Metabolites and lipids detected in human oesophageal cancer cell lines

Untreated oesophageal cancer cell lines were cultured and extracted for liquid chromatography–mass spectrometry of metabolites and lipids. Most of these lines are squamous cell carcinomas, while a few derive from adenocarcinomas of the lower oesophagus, two cancers with different origins and biology.

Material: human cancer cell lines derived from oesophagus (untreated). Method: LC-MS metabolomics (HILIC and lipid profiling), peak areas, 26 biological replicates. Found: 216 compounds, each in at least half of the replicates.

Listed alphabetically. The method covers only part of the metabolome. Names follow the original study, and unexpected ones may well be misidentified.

1-Methylnicotinamide
2'-Deoxyadenosine
2'-Deoxycytidine
2-Aminoadipic acid
2-Hydroxybutyric acid
2-Hydroxyglutaric acid
2-Oxoglutaric acid
3-Methyladipic acid or Pimelic acid
3-Phosphoglyceric acid
4-Pyridoxic acid
5-Hydroxyindoleacetic acid
6-Phosphogluconic acid
Acetylcholine
Acetylglycine
Aconitic acid
Adenine
Adenosine
Adipic acid
Alanine
Allantoin
AMP
Anserine
Anthranilic acid
Arginine
Asparagine
Aspartic acid
beta-Alanine
Betaine
Butyrylcarnitine or Isobutyrylcarnitine
cAMP
CAR 12:0
CAR 14:0
CAR 16:0
CAR 18:0
CAR 18:1
CAR 20:4
CAR 2:0
CAR 3:0
CAR 3:0;DC
CAR 6:0
Carnitine
Carnosine
CE 14:0
CE 16:0
CE 16:1
CE 18:0
CE 18:1
CE 18:2
CE 18:3
CE 20:3
CE 20:4
CE 20:5
CE 22:6
Choline
Citric acid
Citrulline
CMP
Creatine
Creatinine
Cystathionine
dCMP
DG 34:1
DG 34:2
DG 36:1
DG 36:2
Dihydroxyacetone phosphate or Glyceraldehyde 3-phosphate
Dimethylglycine
Erythrose 4-phosphate
Fumaric acid or Maleic acid or 2-Oxoisovaleric acid
GABA
Gamma-butyrobetaine
Glucuronic acid
Glutamic acid
Glutamine
Glutathione
Glutathione disulfide
Glycerol 3-phosphate
Glycerophosphocholine
Glycine
Glycodeoxycholic acid or Glycochenodeoxycholic acid
GMP
Guanosine
Heptanoylcarnitine
Hexose
Hexose phosphate
Hippuric acid
Histidine
Homocysteine
Hydroxyproline
Hypoxanthine
Inosine
Inositol
Isocitric acid
Isoleucine
Kynurenic acid
Kynurenine
Lactic acid
Leucine
LPC 14:0
LPC 16:0
LPC 16:1
LPC 18:0
LPC 18:1
LPC 18:2
LPC 20:3
LPC 20:4
LPC 22:6
LPE 16:0
LPE 18:0
LPE 18:1
LPE 20:4
LPE 22:6
Lysine
Malic acid
Malondialdehyde
Methionine
Methionine sulfoxide
N-Carbamoyl-beta-alanine
NAD+
NADP+
Nicotinamide
NMMA
Ornithine
Oxalic acid
Pantothenic acid
PC 32:0
PC 32:1
PC 32:2
PC 34:1
PC 34:2
PC 34:3
PC 34:4
PC 36:1
PC 36:2
PC 36:3
PC 36:4
PC 38:2
PC 38:4
PC 38:5
PC 38:6
PC 40:6
Phenylalanine
Phosphocreatine
Phosphoenolpyruvic acid
Proline
Putrescine
Pyroglutamic acid
Ribose 5-phosphate or Ribulose 5-phosphate
S-Adenosylhomocysteine
Sarcosine
Serine
Serotonin
SM 34:1;O2
SM 34:2;O2
SM 40:1;O2
SM with a 14:0 acyl chain
SM with a 18:0 acyl chain
SM with a 18:1 acyl chain
SM with a 18:2 acyl chain
SM with a 22:1 acyl chain
SM with a 24:0 acyl chain
SM with a 24:1 acyl chain
Sorbitol
Succinic acid or Methylmalonic acid
Symmetric dimethylarginine or Asymmetric dimethylarginine
Taurine
Taurocholic acid
Taurodeoxycholic acid or Taurochenodeoxycholic acid
TG 46:0
TG 46:1
TG 46:2
TG 48:0
TG 48:1
TG 48:2
TG 48:3
TG 50:0
TG 50:1
TG 50:2
TG 50:3
TG 52:1
TG 52:2
TG 52:3
TG 52:4
TG 52:5
TG 54:1
TG 54:2
TG 54:3
TG 54:4
TG 54:5
TG 54:6
TG 54:7
TG 56:2
TG 56:3
TG 56:4
TG 56:5
TG 56:6
TG 56:7
TG 56:8
TG 58:6
TG 58:7
TG 58:8
Thiamine
Threonine
Thymidine
Thymine
Tryptophan
Tyrosine
UDP-galactose or UDP-glucose
UMP
Uracil
Uric acid
Uridine
Valerylcarnitine or Isovalerylcarnitine or 2-Methylbutyroylcarnitine
Valine
Xanthine
Xanthosine

The profile includes glycolytic and TCA-cycle intermediates, amino acids, nucleotides and a broad range of phospholipids, sphingomyelins and neutral lipids. Bile acids are probably taken up from serum in the medium.